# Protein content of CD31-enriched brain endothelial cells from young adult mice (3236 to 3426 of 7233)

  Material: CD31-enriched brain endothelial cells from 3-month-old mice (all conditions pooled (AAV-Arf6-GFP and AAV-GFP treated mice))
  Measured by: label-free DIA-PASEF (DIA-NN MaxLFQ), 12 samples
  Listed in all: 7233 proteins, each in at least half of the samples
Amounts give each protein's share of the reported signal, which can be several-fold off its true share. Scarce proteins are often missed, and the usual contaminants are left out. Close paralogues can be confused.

gene	description	share (ppm)
Vamp7	Vesicle-associated membrane protein 7	36
Nkiras2	NF-kappa-B inhibitor-interacting Ras-like protein 2	36
Golga7	Golgin subfamily A member 7	36
Yap1	Transcriptional coactivator YAP1	36
Rflnb	Refilin-B	36
Rps6ka4	Ribosomal protein S6 kinase alpha-4	36
Stxbp2	Syntaxin-binding protein 2	36
Yars2	Tyrosine--tRNA ligase, mitochondrial	36
Strn	Striatin	36
Acsbg1	Long-chain-fatty-acid--CoA ligase ACSBG1	36
Rsph4a	Radial spoke head protein 4 homolog A	36
Aqr	RNA helicase aquarius	36
Exog	Nuclease EXOG, mitochondrial	36
Irf9	Interferon regulatory factor 9	36
Gda	Guanine deaminase	36
Borcs5	BLOC-1-related complex subunit 5	36
Pgap1	GPI inositol-deacylase	36
Lnpep	Leucyl-cystinyl aminopeptidase	36
Tia1/Tial1	Cytotoxic granule associated RNA binding protein TIA1	36
Dennd2b	DENN domain-containing protein 2B	36
Thrap3	Thyroid hormone receptor-associated protein 3	36
Ncdn	Neurochondrin	36
Dpy19l1	Protein C-mannosyl-transferase DPY19L1	36
Kiaa2013	Uncharacterized protein KIAA2013	36
Clpb	Mitochondrial disaggregase	36
Nck2	Cytoplasmic protein NCK2	35
Stk3	Serine/threonine-protein kinase 3	35
Mrps34	Small ribosomal subunit protein mS34	35
Fgd5	FYVE, RhoGEF and PH domain-containing protein 5	35
Ralgapa1	Ral GTPase-activating protein subunit alpha-1	35
Taco1	Translational activator of cytochrome c oxidase 1	35
Naglu	Alpha-N-acetylglucosaminidase	35
Luzp1	Leucine zipper protein 1	35
Ogfr	Opioid growth factor receptor	35
Rab11fip5	Rab11 family-interacting protein 5	35
Clcn3	H(+)/Cl(-) exchange transporter 3	35
Itm2b	Integral membrane protein 2B	35
Tmem9b	Transmembrane protein 9B	35
Nefm	Neurofilament medium polypeptide	35
Smpd4	Sphingomyelin phosphodiesterase 4	35
Chmp1b1/Chmp1b2	Charged multivesicular body protein 1B1	35
Nfyc	Nuclear transcription factor Y subunit gamma	35
Msh2	DNA mismatch repair protein Msh2	35
Atf7ip	Activating transcription factor 7-interacting protein 1	35
Cbx5	Chromobox protein homolog 5	35
Eml4	Echinoderm microtubule-associated protein-like 4	35
Gphn	Gephyrin	35
Pde6d	Retinal rod rhodopsin-sensitive cGMP 3',5'-cyclic phosphodiesterase subunit delta	35
Selenoo	Protein adenylyltransferase SelO, mitochondrial	35
Fntb	Protein farnesyltransferase subunit beta	35
Vps41	Vacuolar protein sorting-associated protein 41 homolog	35
Dnajc1	DnaJ homolog subfamily C member 1	35
Pdlim4	PDZ and LIM domain protein 4	35
Map2k3	Dual specificity mitogen-activated protein kinase kinase 3	35
Pqbp1	Polyglutamine-binding protein 1	35
Supt6h	Transcription elongation factor SPT6	35
Rfx1	MHC class II regulatory factor RFX1	35
Sh3glb2	Endophilin-B2	35
Txnrd2	Thioredoxin reductase 2, mitochondrial	35
Fermt3	Fermitin family homolog 3	35
Gba1	Lysosomal acid glucosylceramidase	35
Emc8	ER membrane protein complex subunit 8	35
Trappc2	Trafficking protein particle complex subunit 2	35
Cpt1c	Palmitoyl thioesterase CPT1C	35
Inpp5a	Inositol polyphosphate-5-phosphatase A	35
Arhgap18	Rho GTPase-activating protein 18	35
Ybx3	Y-box-binding protein 3	35
Ppfibp2	Liprin-beta-2	35
Fnbp1l	Formin-binding protein 1-like	35
Kif1a	Kinesin-like protein KIF1A	35
Usp15	Ubiquitin carboxyl-terminal hydrolase 15	35
Mpo	Myeloperoxidase	35
Ccdc186	Coiled-coil domain-containing protein 186	35
P2ry12	P2Y purinoceptor 12	35
Champ1	Chromosome alignment-maintaining phosphoprotein 1	35
Ogfod3	2-oxoglutarate and iron-dependent oxygenase domain-containing protein 3	35
Atp6v0a2	V-type proton ATPase 116 kDa subunit a 2	35
Nudt4	Diphosphoinositol polyphosphate phosphohydrolase 2	35
Wdr11	WD repeat-containing protein 11	35
CON243		35
Akap8	A-kinase anchor protein 8	35
Arfgap2	ADP-ribosylation factor GTPase-activating protein 2	35
Cisd3	CDGSH iron-sulfur domain-containing protein 3, mitochondrial	35
Ap3m2	AP-3 complex subunit mu-2	35
Nedd4l	E3 ubiquitin-protein ligase NEDD4-like	35
Mterf2	Transcription termination factor 2, mitochondrial	35
Txnl4a	Thioredoxin-like protein 4A	35
Nup37	Nucleoporin Nup37	34
Vps50	Syndetin	34
Dhfr	Dihydrofolate reductase	34
Trappc6b	Trafficking protein particle complex subunit 6B	34
Ppfia1	Ppfia1 protein	34
Ap1s2	AP-1 complex subunit sigma-2	34
Llgl2	LLGL scribble cell polarity complex component 2	34
Stx18	Syntaxin-18	34
Pbxip1	Pre-B-cell leukemia transcription factor-interacting protein 1	34
Gar1	H/ACA ribonucleoprotein complex subunit 1	34
Dlg3	Disks large homolog 3	34
Sh3gl2	Endophilin-A1	34
Cxadr	Coxsackievirus and adenovirus receptor homolog	34
Itprid2	Protein ITPRID2	34
Ptpn1	Tyrosine-protein phosphatase non-receptor type 1	34
Lzic	Protein LZIC	34
Lin7b/Lin7c/Lin7a	Protein lin-7 homolog B	34
Snx17	Sorting nexin-17	34
Drap1	Dr1-associated corepressor	34
Amdhd2	N-acetylglucosamine-6-phosphate deacetylase	34
Ccdc93	Coiled-coil domain-containing protein 93	34
Grsf1	G-rich sequence factor 1	34
Mars1	Methionine--tRNA ligase, cytoplasmic	34
Sipa1	Signal-induced proliferation-associated protein 1	34
Cluh	Clustered mitochondria protein homolog	34
Yy1	Transcriptional repressor protein YY1	34
Cgnl1	Cingulin-like protein 1	34
Ap3s1	AP-3 complex subunit sigma-1	34
Ptprd	Receptor-type tyrosine-protein phosphatase delta	34
Lig3	DNA ligase 3	34
Golga5	Golgin subfamily A member 5	34
Xaf1	XIAP-associated factor 1	34
Mrpl47	Large ribosomal subunit protein uL29m	34
Gnpnat1	Glucosamine 6-phosphate N-acetyltransferase	34
Arhgap5	Rho GTPase-activating protein 5	34
Rps6ka3	Ribosomal protein S6 kinase alpha-3	34
Abcb10	ATP-binding cassette sub-family B member 10, mitochondrial	34
Mgat2	Alpha-1,6-mannosyl-glycoprotein 2-beta-N-acetylglucosaminyltransferase	34
Tbc1d1	TBC1 domain family member 1	34
Cog1	Conserved oligomeric Golgi complex subunit 1	34
Eci3/Eci2	Enoyl-CoA delta isomerase 3, peroxisomal	34
Ift140	Intraflagellar transport protein 140 homolog	34
Usp4	Ubiquitin carboxyl-terminal hydrolase 4	34
Cul1	Cullin-1	34
Ubl3	Ubiquitin-like protein 3	34
Itsn1	Intersectin-1	34
Kif3a	Kinesin-like protein KIF3A	34
Lrrk2	Leucine-rich repeat serine/threonine-protein kinase 2	34
Ttc21a	Tetratricopeptide repeat protein 21A	34
Txnip	Thioredoxin-interacting protein	34
Frmd8	FERM domain-containing protein 8	34
Fam20b	Glycosaminoglycan xylosylkinase	34
Mrpl13	Large ribosomal subunit protein uL13m	34
Strip2	Striatin-interacting proteins 2	34
Pigt	GPI-anchor transamidase component PIGT	34
Ssbp1	Single-stranded DNA-binding protein, mitochondrial	34
Hdac10	Polyamine deacetylase HDAC10	33
Kifbp	KIF-binding protein	33
Fmo5	Flavin-containing monooxygenase 5	33
RO60	RNA-binding protein Ro60	33
Nat2	Arylamine N-acetyltransferase 2	33
Strn4	Striatin-4	33
Diaph1	Protein diaphanous homolog 1	33
Flot1	Flotillin-1	33
Slc9a6	Sodium/hydrogen exchanger 6	33
Tmem19	Transmembrane protein 19	33
Pacs2	Phosphofurin acidic cluster sorting protein 2	33
Brd4	Bromodomain-containing protein 4	33
Lsp1	Lymphocyte-specific protein 1	33
Ranbp3	Ran-binding protein 3	33
0610012G03Rik	RIKEN cDNA 0610012G03 gene	33
Ift172	Intraflagellar transport protein 172 homolog	33
Erlec1	Endoplasmic reticulum lectin 1	33
Adgb	Androglobin	33
Gprasp1	G-protein coupled receptor-associated sorting protein 1	33
Mrpl58	Large ribosomal subunit protein mL62	33
Slc1a4	Neutral amino acid transporter A	33
Tmem115	Transmembrane protein 115	33
Mvk	Mevalonate kinase	33
Cggbp1	CGG triplet repeat-binding protein 1	33
Card19	Caspase recruitment domain-containing protein 19	33
Lama2	Laminin subunit alpha-2	33
Timm21	Mitochondrial import inner membrane translocase subunit Tim21	33
Ctps1	CTP synthase 1	33
SWISS-PROT:Q32PJ2		33
Rabggta	Geranylgeranyl transferase type-2 subunit alpha	33
Acyp2	Acylphosphatase-2	33
Fsd1l	FSD1-like protein	33
Ugt1a7	UDP-glucuronosyltransferase 1A7	33
Flnc	Filamin-C	33
Kpna6	Importin subunit alpha-7	33
Rabgap1	Rab GTPase-activating protein 1	33
Mblac2	Acyl-coenzyme A thioesterase MBLAC2	33
Casp7	Caspase-7	33
Ddx18	ATP-dependent RNA helicase DDX18	33
Surf1	Surfeit locus protein 1	33
Tmem260	Protein O-mannosyl-transferase TMEM260	33
Vps36	Vacuolar protein-sorting-associated protein 36	33
Rnf13	E3 ubiquitin-protein ligase RNF13	33
Pak4	Serine/threonine-protein kinase PAK 4	33
Pdlim2	PDZ and LIM domain protein 2	33
Atp7a	Copper-transporting ATPase 1	33
Rbm12	RNA-binding protein 12	33
Scyl1	N-terminal kinase-like protein	33